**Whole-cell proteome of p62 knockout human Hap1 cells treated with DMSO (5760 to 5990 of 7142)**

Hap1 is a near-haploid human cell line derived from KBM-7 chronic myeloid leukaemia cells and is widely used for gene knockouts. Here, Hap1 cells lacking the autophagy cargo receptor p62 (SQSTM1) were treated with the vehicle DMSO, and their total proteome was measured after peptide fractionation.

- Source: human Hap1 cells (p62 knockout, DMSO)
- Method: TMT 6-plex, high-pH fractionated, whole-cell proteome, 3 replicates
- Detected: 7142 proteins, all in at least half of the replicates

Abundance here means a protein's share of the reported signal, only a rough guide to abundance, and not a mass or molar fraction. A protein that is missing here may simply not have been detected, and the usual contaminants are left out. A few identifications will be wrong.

- Ena/VASP-like protein (EVL)	16 ppm
- Up-regulator of cell proliferation (URGCP)	16 ppm
- Tubulin epsilon and delta complex protein 2 (TEDC2)	16 ppm
- Mitochondrial tRNA-specific 2-thiouridylase 1 (TRMU)	16 ppm
- Caspase-8 (CASP8)	16 ppm
- Short-chain specific acyl-CoA dehydrogenase, mitochondrial (ACADS)	15 ppm
- SPARC (SPARC)	15 ppm
- AP-1 complex-associated regulatory protein (AP1AR)	15 ppm
- G kinase-anchoring protein 1 (GKAP1)	15 ppm
- SOSS complex subunit C (INIP)	15 ppm
- Vesicle transport protein GOT1B (GOLT1B)	15 ppm
- Ephrin type-B receptor 3 (EPHB3)	15 ppm
- Heparanase (HPSE)	15 ppm
- Zinc finger protein 865 (ZNF865)	15 ppm
- Tetratricopeptide repeat protein 5 (TTC5)	15 ppm
- Pecanex-like protein 3 (PCNX3)	15 ppm
- UDP-glucuronic acid decarboxylase 1 (UXS1)	15 ppm
- Protein ABHD13 (ABHD13)	15 ppm
- Protein FAM210A (FAM210A)	15 ppm
- Cyclic AMP-dependent transcription factor ATF-2 (ATF2)	15 ppm
- Transcription factor Sp4 (SP4)	15 ppm
- Magnesium transporter MRS2 homolog, mitochondrial (MRS2)	15 ppm
- SEC14-like protein 1 (SEC14L1)	15 ppm
- Uncharacterized protein KIAA1671 (KIAA1671)	15 ppm
- Large ribosomal subunit protein mL54 (MRPL54)	15 ppm
- Protein SHQ1 homolog (SHQ1)	15 ppm
- Rho-related GTP-binding protein RhoQ (RHOQ)	15 ppm
- DDB1- and CUL4-associated factor 12 (DCAF12)	15 ppm
- Protein FAM83D (FAM83D)	15 ppm
- Tryptophan--tRNA ligase, mitochondrial (WARS2)	15 ppm
- PAS domain-containing serine/threonine-protein kinase (PASK)	15 ppm
- Acyl-coenzyme A diphosphatase FITM2 (FITM2)	15 ppm
- COMM domain-containing protein 9 (COMMD9)	15 ppm
- Serine protease HTRA2, mitochondrial (HTRA2)	15 ppm
- CCAAT/enhancer-binding protein gamma (CEBPG)	15 ppm
- Tumor suppressor ARF (CDKN2A)	15 ppm
- Centrosome and spindle pole-associated protein 1 (CSPP1)	15 ppm
- Protein O-linked-mannose beta-1,2-N-acetylglucosaminyltransferase 1 (POMGNT1)	15 ppm
- Regulator of MON1-CCZ1 complex (RMC1)	15 ppm
- Transcription initiation factor TFIID subunit 8 (TAF8)	15 ppm
- Triacylglycerol hydrolase DDHD2 (DDHD2)	15 ppm
- Progesterone-induced-blocking factor 1 (PIBF1)	15 ppm
- Folliculin (FLCN)	15 ppm
- Large ribosomal subunit protein uL10m (MRPL10)	15 ppm
- Protein phosphatase 1 regulatory subunit 12B (PPP1R12B)	15 ppm
- Trafficking protein particle complex subunit 2B (TRAPPC2B/TRAPPC2)	15 ppm
- Biogenesis of lysosome-related organelles complex 1 subunit 4 (BLOC1S4)	15 ppm
- Golgi-associated plant pathogenesis-related protein 1 (GLIPR2)	15 ppm
- F-box only protein 30 (FBXO30)	15 ppm
- Leucine-rich repeat-containing protein 20 (LRRC20)	15 ppm
- Serine/threonine-protein kinase Nek4 (NEK4)	15 ppm
- Polyamine-modulated factor 1 (PMF1)	15 ppm
- Transmembrane protein 184B (TMEM184B)	15 ppm
- Glycine amidinotransferase, mitochondrial (GATM)	15 ppm
- COMM domain-containing protein 7 (COMMD7)	15 ppm
- DNA repair and recombination protein RAD54B (RAD54B)	15 ppm
- Transmembrane and coiled-coil domain-containing protein 3 (TMCO3)	15 ppm
- Transmembrane protein 161B (TMEM161B)	15 ppm
- BRCA1-A complex subunit RAP80 (UIMC1)	15 ppm
- Casein kinase I isoform epsilon (CSNK1E)	15 ppm
- Brefeldin A-inhibited guanine nucleotide-exchange protein 2 (ARFGEF2)	15 ppm
- Nucleic acid dioxygenase ALKBH1 (ALKBH1)	15 ppm
- DNA-binding protein inhibitor ID-1 (ID1)	15 ppm
- Megakaryocyte-associated tyrosine-protein kinase (MATK)	15 ppm
- Glutaredoxin-2, mitochondrial (GLRX2)	15 ppm
- Protein ARV1 (ARV1)	15 ppm
- LYR motif-containing protein 2 (LYRM2)	15 ppm
- Proton-activated chloride channel (PACC1)	15 ppm
- Motile sperm domain-containing protein 1 (MOSPD1)	15 ppm
- Inositol-trisphosphate 3-kinase A (ITPKA)	15 ppm
- F-box only protein 9 (FBXO9)	15 ppm
- Ankyrin repeat domain-containing protein 10 (ANKRD10)	15 ppm
- Protein fem-1 homolog B (FEM1B)	15 ppm
- Mitofusin-1 (MFN1)	15 ppm
- Complex I assembly factor TMEM126B, mitochondrial (TMEM126B)	15 ppm
- Refilin-B (RFLNB)	15 ppm
- Calpain-7 (CAPN7)	14 ppm
- Cleavage and polyadenylation specificity factor subunit 4 (CPSF4)	14 ppm
- HCLS1-binding protein 3 (HS1BP3)	14 ppm
- Coiled-coil domain-containing protein 174 (CCDC174)	14 ppm
- Max-like protein X (MLX)	14 ppm
- Ankyrin repeat domain-containing protein 50 (ANKRD50)	14 ppm
- Tumor necrosis factor receptor superfamily member 10D (TNFRSF10D)	14 ppm
- Vacuolar protein sorting-associated protein 41 homolog (VPS41)	14 ppm
- Glutathione S-transferase Mu 4 (GSTM4)	14 ppm
- DNA polymerase epsilon subunit 2 (POLE2)	14 ppm
- Exostosin-like 3 (EXTL3)	14 ppm
- Ribitol 5-phosphate transferase FKRP (FKRP)	14 ppm
- Choline dehydrogenase, mitochondrial (CHDH)	14 ppm
- A-kinase anchor protein 10, mitochondrial (AKAP10)	14 ppm
- E3 ubiquitin-protein ligase rififylin (RFFL)	14 ppm
- Mitogen-activated protein kinase 8 (MAPK8)	14 ppm
- tRNA N(3)-cytidine methyltransferase METTL6 (METTL6)	14 ppm
- Vesicle transport protein SFT2C (SFT2D3)	14 ppm
- Protein O-glucosyltransferase 1 (POGLUT1)	14 ppm
- Tetraspanin-33 (TSPAN33)	14 ppm
- Nischarin (NISCH)	14 ppm
- HUWE1-associated protein modifying stress responses 1 (HAPSTR1)	14 ppm
- Neuropilin and tolloid-like protein 2 (NETO2)	14 ppm
- tRNA-splicing endonuclease subunit Sen2 (TSEN2)	14 ppm
- Lysine-specific demethylase 4B (KDM4B)	14 ppm
- Copine-7 (CPNE7)	14 ppm
- GTP-binding protein Di-Ras1 (DIRAS1)	14 ppm
- Guanine nucleotide-binding protein G(o) subunit alpha (GNAO1)	14 ppm
- Vesicle-associated membrane protein 3 (VAMP3)	14 ppm
- Junction-mediating and -regulatory protein (JMY)	14 ppm
- Transcription initiation factor TFIID subunit 4 (TAF4)	14 ppm
- Mediator of RNA polymerase II transcription subunit 13-like (MED13L)	14 ppm
- Ubiquitin-conjugating enzyme E2 E2 (UBE2E2)	14 ppm
- Exonuclease 1 (EXO1)	14 ppm
- All trans-polyprenyl-diphosphate synthase PDSS2 (PDSS2)	14 ppm
- G-protein coupled receptor-associated protein LMBRD2 (LMBRD2)	14 ppm
- Protein FAM32A (FAM32A)	14 ppm
- Centromere protein T (CENPT)	14 ppm
- Histone deacetylase 7 (HDAC7)	14 ppm
- Transcription elongation factor, mitochondrial (TEFM)	14 ppm
- Glutathione S-transferase A4 (GSTA4)	14 ppm
- Alpha/beta hydrolase domain-containing protein 17C (ABHD17C)	14 ppm
- Signal peptide peptidase-like 2A (SPPL2A)	14 ppm
- Riboflavin kinase (RFK)	14 ppm
- MORC family CW-type zinc finger protein 3 (MORC3)	14 ppm
- FIGNL1-interacting regulator of recombination and mitosis (FIRRM)	14 ppm
- Ras-related protein Rab-22A (RAB22A)	14 ppm
- Lysophosphatidylcholine acyltransferase 2 (LPCAT2)	14 ppm
- Large ribosomal subunit protein mL42 (MRPL42)	14 ppm
- RISC-loading complex subunit TARBP2 (TARBP2)	14 ppm
- Calcium/calmodulin-dependent protein kinase type IV (CAMK4)	14 ppm
- Signal peptide peptidase-like 2B (SPPL2B)	14 ppm
- GPI alpha-1,4-mannosyltransferase I, stabilizing subunit (PIGX)	14 ppm
- 2-methoxy-6-polyprenyl-1,4-benzoquinol methylase, mitochondrial (COQ5)	14 ppm
- Trimethyllysine dioxygenase, mitochondrial (TMLHE)	14 ppm
- Reticulon-1 (RTN1)	14 ppm
- Zinc transporter ZIP11 (SLC39A11)	14 ppm
- Thiamine transporter 1 (SLC19A2)	14 ppm
- Endoplasmic reticulum protein SC65 (P3H4)	14 ppm
- Brefeldin A-inhibited guanine nucleotide-exchange protein 3 (ARFGEF3)	14 ppm
- CKLF-like MARVEL transmembrane domain-containing protein 6 (CMTM6)	14 ppm
- Nectin-1 (NECTIN1)	14 ppm
- Sideroflexin-3 (SFXN3)	14 ppm
- BOS complex subunit TMEM147 (TMEM147)	14 ppm
- Nuclear receptor subfamily 2 group C member 1 (NR2C1)	14 ppm
- Ecto-NOX disulfide-thiol exchanger 1 (ENOX1/MCM10/CCDC7)	14 ppm
- COMM domain-containing protein 2 (COMMD2)	14 ppm
- Thiol S-methyltransferase TMT1B (TMT1B)	14 ppm
- Acyl-CoA dehydrogenase family member 11 (ACAD11)	14 ppm
- RANBP2-like and GRIP domain-containing protein 8 (RGPD8/RGPD5)	14 ppm
- Eukaryotic translation initiation factor 2-alpha kinase 1 (EIF2AK1)	14 ppm
- Leucine-rich repeat-containing protein 14 (LRRC14)	14 ppm
- Transmembrane protein 9B (TMEM9B)	14 ppm
- GTP cyclohydrolase 1 feedback regulatory protein (GCHFR)	14 ppm
- Terminal uridylyltransferase 7 (TUT7)	14 ppm
- HAUS augmin-like complex subunit 2 (HAUS2)	14 ppm
- La-related protein 1B (LARP1B)	14 ppm
- Trimeric intracellular cation channel type A (TMEM38A)	14 ppm
- Ras-related protein Rab-38 (RAB38)	14 ppm
- Esterase OVCA2 (OVCA2)	14 ppm
- Zinc finger protein 580 (ZNF580)	14 ppm
- Frizzled-7 (FZD7)	14 ppm
- Trafficking protein particle complex subunit 10 (TRAPPC10)	14 ppm
- tRNA wybutosine-synthesizing protein 3 homolog (TYW3)	14 ppm
- Rho GTPase-activating protein 10 (ARHGAP10)	14 ppm
- PHD finger protein 19 (PHF19)	14 ppm
- Induced myeloid leukemia cell differentiation protein Mcl-1 (MCL1)	14 ppm
- Small integral membrane protein 7 (SMIM7)	14 ppm
- GPN-loop GTPase 1 (GPN1)	14 ppm
- Argininosuccinate synthase (ASS1)	14 ppm
- R3H domain-containing protein 1 (R3HDM1)	14 ppm
- Neuropilin-1 (NRP1)	14 ppm
- Rho guanine nucleotide exchange factor 10 (ARHGEF10)	14 ppm
- Protein AF-10 (MLLT10)	13 ppm
- Large ribosomal subunit protein bL17m (MRPL17)	13 ppm
- Peroxisomal leader peptide-processing protease (TYSND1)	13 ppm
- tRNA endonuclease ANKZF1 (ANKZF1)	13 ppm
- Homeobox protein Hox-D13 (HOXD13)	13 ppm
- Bis(5'-nucleosyl)-tetraphosphatase [asymmetrical] (NUDT2)	13 ppm
- Transcription factor E2-alpha (TCF3)	13 ppm
- NEDD4-binding protein 1 (N4BP1)	13 ppm
- GrpE protein homolog 2, mitochondrial (GRPEL2)	13 ppm
- Uncharacterized protein FAM241A (FAM241A)	13 ppm
- Dehydrogenase/reductase SDR family member 11 (DHRS11)	13 ppm
- U6 snRNA-associated Sm-like protein LSm7 (LSM7)	13 ppm
- Ras GTPase-activating protein 2 (RASA2)	13 ppm
- Protein TANC2 (TANC2)	13 ppm
- Protein HID1 (HID1)	13 ppm
- E3 ubiquitin-protein ligase TRIM21 (TRIM21)	13 ppm
- Small integral membrane protein 19 (SMIM19)	13 ppm
- E3 ubiquitin-protein ligase MGRN1 (MGRN1)	13 ppm
- Bcl2-associated agonist of cell death (BAD)	13 ppm
- Zinc finger protein 90 homolog (ZFP90)	13 ppm
- Ras-related protein Rab-28 (RAB28)	13 ppm
- DIS3-like exonuclease 1 (DIS3L)	13 ppm
- RING finger protein 145 (RNF145)	13 ppm
- Zinc finger protein 148 (ZNF148)	13 ppm
- Oxysterol-binding protein-related protein 1 (OSBPL1A)	13 ppm
- Autophagy protein 5 (ATG5)	13 ppm
- Solute carrier family 12 member 6 (SLC12A6)	13 ppm
- F-box only protein 11 (FBXO11)	13 ppm
- Ectonucleoside triphosphate diphosphohydrolase 4 (ENTPD4)	13 ppm
- Costars family protein ABRACL (ABRACL)	13 ppm
- Coiled-coil-helix-coiled-coil-helix domain-containing protein 10, mitochondrial (CHCHD10)	13 ppm
- Transmembrane protein 50B (TMEM50B)	13 ppm
- 5'-AMP-activated protein kinase subunit beta-2 (PRKAB2)	13 ppm
- Monoacylglycerol lipase ABHD6 (ABHD6)	13 ppm
- FAST kinase domain-containing protein 1, mitochondrial (FASTKD1)	13 ppm
- Killer cell lectin-like receptor subfamily G member 2 (KLRG2)	13 ppm
- Endothelial transcription factor GATA-2 (GATA2)	13 ppm
- Small vasohibin-binding protein (SVBP)	13 ppm
- DNA polymerase epsilon subunit 4 (POLE4)	13 ppm
- Lysosomal acid lipase/cholesteryl ester hydrolase (LIPA)	13 ppm
- DNA-directed RNA polymerases I, II, and III subunit RPABC5 (POLR2L)	13 ppm
- Zinc finger CCCH-type with G patch domain-containing protein (ZGPAT)	13 ppm
- Mesoderm induction early response protein 3 (MIER3)	13 ppm
- Anaphase-promoting complex subunit 2 (ANAPC2)	13 ppm
- Torsin-3A (TOR3A)	13 ppm
- Probable C-mannosyltransferase DPY19L4 (DPY19L4)	13 ppm
- Protein Smaug homolog 2 (SAMD4B)	13 ppm
- Histidine protein methyltransferase 1 homolog (METTL18)	13 ppm
- Pecanex-like protein 1 (PCNX1)	13 ppm
- Pre-mRNA-splicing factor 38A (PRPF38A)	13 ppm
- Nucleolar protein 4 (NOL4/NOL4L)	13 ppm
- Kazrin (KAZN)	13 ppm
- RNA-binding protein 45 (RBM45)	13 ppm
- V-set and immunoglobulin domain-containing protein 10 (VSIG10)	13 ppm
- Zinc finger and BTB domain-containing protein 5 (ZBTB5)	13 ppm
- CCN family member 2 (CCN2)	13 ppm
- Iron-sulfur cluster assembly factor IBA57, mitochondrial (IBA57)	13 ppm
- Aspartyl aminopeptidase (DNPEP)	13 ppm
- GDP-fucose transporter 1 (SLC35C1)	13 ppm
- Protein arginine N-methyltransferase 6 (PRMT6)	13 ppm
- Neurogenic locus notch homolog protein 3 (NOTCH3)	13 ppm
- NAD(P)H oxidoreductase RTN4IP1, mitochondrial (RTN4IP1)	13 ppm